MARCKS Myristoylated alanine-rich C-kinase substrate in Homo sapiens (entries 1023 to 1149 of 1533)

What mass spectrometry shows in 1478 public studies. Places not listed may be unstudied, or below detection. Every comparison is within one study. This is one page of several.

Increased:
- cultured human cancer cells carrying mutant p53 R273H | p53 and p62 double knockdown vs control shRNA | 2.3× (n=2)
- cultured human cells | STM METTL3 inhibitor vs DMSO | 1.7× (n=4)
- human neural stem cells differentiated in culture for 14 days vs human neural stem cells in culture | 14 days of differentiation (PBS) vs undifferentiated | 1.8× (n=3)
- human DLD-1 colorectal cancer cells | miR-497-5p mimic vs negative control mimic | 1.5× (n=3)
- embryoid bodies differentiated from human hi12 iPSCs vs human hi12 induced pluripotent stem cells | embryoid bodies vs iPSCs | 1.8× (n=3)
- human EW-1 Ewing sarcoma cells with doxycycline-inducible EWSR1-FLI1 shRNA | doxycycline-induced EWSR1-FLI1 knockdown vs untreated | 2.9× (n=3)
- human EW-22 Ewing sarcoma cells with doxycycline-inducible EWSR1-FLI1 shRNA | doxycycline-induced EWSR1-FLI1 knockdown vs untreated | 3.1× (n=3)
- human EW-24 Ewing sarcoma cells with doxycycline-inducible EWSR1-FLI1 shRNA | doxycycline-induced EWSR1-FLI1 knockdown vs untreated | 1.7× (n=3)
- human EW-7 Ewing sarcoma cells with doxycycline-inducible EWSR1-FLI1 shRNA | doxycycline-induced EWSR1-FLI1 knockdown vs untreated | 2.6× (n=3)
- patient-derived GNS166 glioma stem cells cultured as adherent neural stem cell cultures | 5 µM FRB44 vs untreated | 2.2× (n=4)
- culture medium of human HaCaT keratinocytes | IL-1β vs vehicle control | 1.7× (n=5)
- human HCT116 colorectal cancer cells | miR-195-5p mimic vs negative control mimic | 1.6× (n=3)
- human HCT116 colorectal cancer cells | miR-497-5p mimic vs negative control mimic | 1.5× (n=3)
- human HCT-116 colon cancer cells | CB039 (24 h) vs DMSO | 1.5× (n=4)
- human HCT-116 colon cancer cells | CB093 (24 h) vs DMSO | 2.1× (n=4)
- extracellular vesicles from human HEK-293T cells | TSPAN2 overexpression vs CD63 overexpression | 1.8× (n=3)
- human HEK293T cells | cPDS vs untreated | 1.5× (n=5)
- lysosomes purified from human HEK293T cells | LYSET knockout vs wild type | 2.6× (n=3)
- human induced pluripotent stem cells undergoing hepatogenic differentiation | day 12 of hepatogenic differentiation vs day 0 undifferentiated | 2× (n=4)
- hepatic progenitor cells (day 9 of differentiation) derived from human embryonic stem cells | HNF4A DNA-binding domain deletion vs wild type, at day 9 | 2.6× (n=4)
- immature hepatocytes (day 16 of differentiation) derived from human embryonic stem cells | HNF4A DNA-binding domain deletion vs wild type, at day 16 | 2× (n=4)
- 3D spheroids of primary human hepatocytes | two weeks vs one week in culture, untreated | 1.9× (n=3)
- 3D spheroids of primary human hepatocytes | serum-free substitute vs fetal bovine serum at seeding, 1 week culture | 1.7× (n=4)
- 3D spheroids of primary human hepatocytes | serum-free substitute vs fetal bovine serum at seeding, 2 weeks culture | 1.6× (n=4)
- human HT-29 colorectal adenocarcinoma cells | 25 µM mitragynine (24 h) vs DMSO vehicle | 1.6× (n=5)
- human HT-29 colorectal adenocarcinoma cells | 50 µM mitragynine (24 h) vs DMSO vehicle | 2.8× (n=5)
- human Huh7 hepatoma cells | SARS-CoV infection (24 h) vs mock | 1.5× (n=3)
- induced hepatocytes differentiated from human iPSCs in culture vs human induced pluripotent stem cells | induced hepatocytes vs iPSCs, both control | 3.5× (n=5)
- human hiPSC-derived Ngn2-induced neurons vs human hiPSCs | Ngn2-induced neurons (18 days) vs hiPSCs | 5.4× (n=2)
- H9 human embryonic stem cells differentiating into induced neurons by NGN2 induction | day 1 vs day 0 of neuronal differentiation | 3.3× (n=2)
- H9 human embryonic stem cells differentiating into induced neurons by NGN2 induction | day 2 vs day 0 of neuronal differentiation | 4.4× (n=2)
- H9 human embryonic stem cells differentiating into induced neurons by NGN2 induction | day 4 vs day 0 of neuronal differentiation | 3.6× (n=2)
- H9 human embryonic stem cells differentiating into induced neurons by NGN2 induction | day 6 vs day 0 of neuronal differentiation | 5.3× (n=2); this study has 3 more such comparisons
- human iPSC-derived NGN2-induced glial-free excitatory neurons (igNeurons) differentiated from iPSCs | 9 days of differentiation vs undifferentiated iPSCs | 3.4× (n=3)
- human iPSC-derived NGN2-induced glial-free excitatory neurons (igNeurons) differentiated from iPSCs | day 40 neurons vs undifferentiated iPSCs | 3.2× (n=3)
- human iPSC-derived cells carrying doxycycline-inducible NGN2, cultured feeder-free | day 7 of neuronal induction vs undifferentiated iPSCs | 10× (n=3)
- human iPSC-derived cells carrying doxycycline-inducible NGN2, cultured feeder-free | day 14 of neuronal induction vs undifferentiated iPSCs | 8.5× (n=3)
- infrarenal abdominal aorta tissue from human adults | aneurysm tissue without thrombus vs control aorta | 3.8× (n=5)
- laser-microdissected inner epidermis (excluding stratum corneum) of human skin biopsies | lesional vs non-lesional skin of psoriasis patients | 1.7× (n=8)
- laser-microdissected inner epidermis (excluding stratum corneum) of human skin biopsies | lesional psoriasis skin vs healthy control skin | 1.6× (n=8)
- macrophages differentiated from human induced pluripotent stem cells | IFNγ plus LPS (48 h) vs untreated | 2.5× (n=3)
- macrophages differentiated from human induced pluripotent stem cells | IFNγ plus LPS vs IL-4 (48 h) | 3.6× (n=3)
- human KOLF2.1J iPSCs differentiated into neurons in culture | day 3 of neuronal differentiation vs undifferentiated iPSCs | 1.8× (n=5)
- human KOLF2.1J iPSCs differentiated into neurons in culture | day 7 of neuronal differentiation vs undifferentiated iPSCs | 2.5× (n=5)
- human KOLF2.1J iPSCs differentiated into neurons in culture | day 10 of neuronal differentiation vs undifferentiated iPSCs | 2.9× (n=5)
- human KOLF2.1J iPSCs differentiated into neurons in culture | day 14 of neuronal differentiation vs undifferentiated iPSCs | 2.4× (n=5); this study has 2 more such comparisons
- human NGN3-inducible iPSC-derived neurons (NGN3m line) differentiated in culture | day 1 vs day 0 of doxycycline-induced NGN3 differentiation | 2.5× (n=3)
- human NGN3-inducible iPSC-derived neurons (NGN3m line) differentiated in culture | day 3 vs day 0 of doxycycline-induced NGN3 differentiation | 3× (n=3)
- human NGN3-inducible iPSC-derived neurons (NGN3m line) differentiated in culture | day 5 vs day 0 of doxycycline-induced NGN3 differentiation | 4.8× (n=3)
- human NGN3-inducible iPSC-derived neurons (NGN3m line) differentiated in culture | day 5 vs day 3 of doxycycline-induced NGN3 differentiation | 1.6× (n=3)
- human Ff-I01 iPSCs differentiated into hepatocyte-like cells in 2D culture | day 11 of differentiation vs day 0 iPSCs | 1.7× (n=3)
- human K029A melanoma cells | pitavastatin (24 h) vs DMSO, in BRAF-inhibitor resistant cells | 1.5× (n=3)
- human K562 chronic myeloid leukemia cells and their imatinib-resistant derivative ImR | imatinib-resistant ImR vs parental K562, both drug-free | 1.8× (n=4)
- formalin-fixed paraffin-embedded kidney transplant biopsies from patients | polyomavirus BK nephropathy vs stable graft function control | 6.3× (n=5, technical repeats)
- culture medium of human kidney PDGFRβ+ mesenchymal cells | TGF-β1 (48 h) vs untreated | 1.6× (n=3)
- culture medium of human kidney PDGFRβ+ mesenchymal cells | TGF-β1 (72 h) vs untreated | 1.8× (n=3)
- culture medium of human kidney PDGFRβ+ mesenchymal cells | TGF-β1 (96 h) vs untreated | 1.9× (n=3)
- left ventricular myocardial tissue of human adults | aortic valve stenosis vs mitral valve regurgitation | 2.2× (n=17)
- left ventricular myocardium of human hearts | HFrEF without right ventricular dysfunction vs non-failing donor hearts | 2.2× (n=10)
- RIPA-soluble protein fraction of human liver tissue | severe alcohol-related hepatitis vs healthy liver | 3.4× (n=11)
- RIPA-insoluble protein fraction of human liver tissue | severe alcohol-related hepatitis vs alcohol-related cirrhosis | 2.6× (n=11)
- human LUHMES cells differentiated towards neurons in culture | day 15 of differentiation vs day 0, wild type | 3.4× (n=3)
- surgically resected lung tissue from lung adenocarcinoma patients | lung adenocarcinoma vs matched adjacent normal lung | 1.7× (n=22)
- early-stage non-small cell lung cancer tumours | squamous cell carcinoma vs adenocarcinoma | 1.6× (n=32)
- laser-microdissected cells from FFPE lymph node tissue of a patient with composite lymphoma | classical Hodgkin lymphoma cells vs germinal centre B cells | 2.4× (n=4, technical repeats)
- laser-microdissected cells from FFPE lymph node tissue of a patient with composite lymphoma | classical Hodgkin lymphoma cells vs small lymphocytic lymphoma cells | 3.6× (n=4, technical repeats)
- monocyte-derived myeloid cells from healthy human blood donors vs monocytes from healthy human blood donors | M1 macrophages vs monocytes | 4.9× (n=3)
- monocyte-derived myeloid cells from healthy human blood donors vs monocytes from healthy human blood donors | M2 macrophages vs monocytes | 7.5× (n=3)
- mitochondria isolated from human MCF-7 cells | ruxolitinib vs untreated, both in hypoxia (1% O2) | 1.6×
- human MCF7 breast cancer cells | long-term estrogen-deprived (LTED) vs parental, both serum-starved and unstimulated | 4.5× (n=3)
- human MCF7 breast cancer cells | long-term estrogen-deprived (LTED) cells in their own estrogen-free medium vs parental cells in normal medium | 3.4× (n=3)
- human MCF7 breast cancer cells | long-term estrogen deprivation vs parental regular medium | 3.6× (n=3)
- single human MDA cells | fixed for 24 h (1) vs fresh | 1.5× (n=19)
- human MDA-MB-231 breast cancer cells vs human MCF-10A breast epithelial cells | MDA-MB-231 triple-negative breast cancer cells vs non-tumorigenic MCF-10A cells | 2.8× (n=9)
- human MHH-ES-1 Ewing sarcoma cells with doxycycline-inducible EWSR1-FLI1 shRNA | doxycycline-induced EWSR1-FLI1 knockdown vs untreated | 1.9× (n=3)
- human iPSC-derived patterned motor neurons | differentiation time point 10 vs time point 1 | 2.8× (n=2)
- neural progenitor cells differentiated from human induced pluripotent stem cells vs human induced pluripotent stem cells | neural progenitor cells vs pluripotent stem cells | 4.9× (n=6)
- 3D neural stem cell spheroids derived from human SBAD2 iPSCs by neural induction vs human SBAD2 induced pluripotent stem cells | day 21 neural stem cells vs day 0 iPSCs | 3.3× (n=5)
- human OCI-Ly18 diffuse large B cell lymphoma cells | DOT1L inhibitor plus EZH2 inhibitor vs DMSO | 1.7× (n=4)
- human high-grade serous ovarian cancer cells | BCL2 inhibitor (72 h) vs DMSO | 2.1× (n=3)
- human PANC-1 pancreatic cancer cells | RMC-7977 (24 h) vs DMSO | 1.7× (n=3)
- human PANC-1 pancreatic cancer cells | RMC-7977 (168 h) vs DMSO | 3.4× (n=3)
- human PaTu-8988T pancreatic cancer cells | 5 uM brequinar (24 h) vs DMSO | 1.3× (n=3)
- human PC-3 prostate cancer cells | long-term zinc treatment vs untreated | 1.7× (n=3)
- single human PC3 prostate cancer cells | cisplatin-induced drug-resistant cells vs parental | 2.1× (n=72)
- human PC3 prostate cancer cells | 10 µM KBU2046 (72 h) vs DMSO vehicle | 5.2× (n=3)
- human POE Ewing sarcoma cells with doxycycline-inducible EWSR1-FLI1 shRNA | doxycycline-induced EWSR1-FLI1 knockdown vs untreated | 2.2× (n=3)
- human RD-ES Ewing sarcoma cells with doxycycline-inducible EWSR1-FLI1 shRNA | doxycycline-induced EWSR1-FLI1 knockdown vs untreated | 3× (n=3)
- human ReNcell neural stem cells differentiated into neurons | day 3 vs day 0 of neuronal induction, 2D culture | 2.1× (n=2)
- human ReNcell neural stem cells differentiated into neurons | day 8 vs day 0 of neuronal induction, 2D culture | 2.7× (n=2)
- human ReNcell neural stem cells differentiated into neurons | day 18 vs day 0 of neuronal induction, 2D culture | 1.7× (n=2)
- human ReNcell neural stem cells differentiated into neurons | day 3 vs day 0 of neuronal induction, 3D culture | 1.6× (n=2)
- human induced pluripotent stem cell-derived retinal pigment epithelium monolayers | 48 h after enzymatic dissociation vs undissociated monolayer | 2.3× (n=3)
- human RH-1 Ewing sarcoma cells with doxycycline-inducible EWSR1-FLI1 shRNA | doxycycline-induced EWSR1-FLI1 knockdown vs untreated | 2.6× (n=3)
- human RKO colorectal cancer cells | miR-497-5p mimic vs negative control mimic | 1.7× (n=3)
- in vitro differentiated human SGBS adipocytes | 10 µM TBBPA vs DMSO (8 days) | 1.8× (n=4)
- vastus lateralis muscle of healthy young men | 14 days of knee-brace immobilization vs baseline | 1.5× (n=18)
- human SK-ES-1 Ewing sarcoma cells with doxycycline-inducible EWSR1-FLI1 shRNA | doxycycline-induced EWSR1-FLI1 knockdown vs untreated | 2.7× (n=3)
- human pluripotent stem cells differentiating into cerebral organoids | 8 days vs 0 min of differentiation | 1.8× (n=4)
- human SW1222 colorectal cancer cells | hypoxia vs normoxia, both at pH 7.4 | 1.8× (n=3)
- post-mortem middle temporal lobe grey matter from human donors | early-onset Alzheimer's disease vs age-matched cognitively unimpaired younger controls | 1.6× (n=11)
- human THP-1 monocytic cells | LPS (100 ng/ml, 24 h) vs untreated | 4.5× (n=3)
- PMA-differentiated human THP-1 cells expressing dCas9-KRAB (CRISPRi) | LPS (100 ng/ml, 8 h) vs unstimulated | 3.9× (n=6)
- serum-free conditioned medium from PMA-differentiated human THP-1 macrophages | M1 polarisation (IFN-γ and LPS) vs unpolarised M0 | quantified only in M1 (n=3)
- PMA-differentiated human THP-1 macrophages vs human THP-1 cells | PMA-differentiated M0 macrophages vs undifferentiated THP-1 monocytes | 3.4× (n=3)
- PMA-differentiated human THP-1 macrophages | M1-like polarization (IFN-gamma + LPS) vs M0 macrophages | 2.9× (n=3)
- extracellular vesicles from human U266 multiple myeloma cells vs extracellular vesicles from human MM.1s multiple myeloma cells | U266 EVs vs MM.1s EVs | 9.3× (n=3)
- human UM-Chor1 chordoma cells expressing Cas9 | TBXT-inhibiting DARPin D4 vs control DARPin E3_5, both with non-targeting sgRNA | 1.7× (n=3)
- human UM-Chor1 chordoma cells expressing Cas9 | TBXT-inhibiting DARPin D4 vs control DARPin E3_5, both with IGFBP3 knockout | 1.8× (n=3)
- urine of adult people | CKD stage 5 vs CKD stage 1 | 4.9× (n=9)
- uterine fibroid tissue from women undergoing surgery vs uterine myometrium tissue from women undergoing surgery for uterine fibroids | fibroid vs myometrium | 1.6× (n=39)

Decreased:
- human 22Rv1 prostate cancer cells vs human RWPE-1 benign prostate epithelial cells | 22Rv1 prostate cancer cells vs benign RWPE-1 cells, both in MEM | 2.7× (n=3)
- migrasomes purified from human 786-O renal carcinoma cells | ITM2B knockdown vs control | 1.8× (n=3)
- human A375 melanoma cells | riboflavin-deficient vs 1 µM riboflavin medium, 144 h | 1.9× (n=5)
- human A549 lung carcinoma cells (lysate) | actinomycin D + nutlin-3a vs untreated | 3.6× (n=3)
- human A549 lung adenocarcinoma cells | bleomycin (60 ug/mL, 72 h) vs DMSO control | 1.6× (n=5)
- human A549 cells | influenza A virus infection (18 h) vs mock | 2.7× (n=3)
- human AC16 cardiomyocyte cell line cells | shRPL3 with RPL3L expression vs parental RPL3-expressing cells, both with doxycycline for 8 days | 1.9× (n=3)
- ascending colon biopsies from pediatric patients | ulcerative colitis affected area vs control | 1.7× (n=30)
- extracellular vesicles isolated from the interstitium of human colon tissue | colon tumour vs non-tumour mucosa | 2.2× (n=10)
- formalin-fixed paraffin-embedded tissue from colorectal cancer patients | primary colorectal cancer tumour vs normal colon tissue | 1.6× (n=16)
- cultured human cells | covalent PIN1 inhibitor CL41 vs DMSO | 1.5× (n=2)
- cultured human cells | covalent PIN1 inhibitor CL71 vs DMSO | 1.5× (n=2)
- cultured human cells | covalent PIN1 inhibitor CL74 vs DMSO | 1.4× (n=2)
- conditioned medium of human H1299 leader subpopulation cells vs conditioned medium of human H1299 follower subpopulation cells | leader vs follower subpopulation | 3.2× (n=4)
- secreted proteins in serum-free culture supernatant of primary human dermal fibroblasts | P2 + P5 peptides vs untreated | quantified only in control (n=3)
- human neocortex-derived neuroepithelial stem cell cultures | 30 days of differentiation vs undifferentiated stem cells | 1.5× (n=3)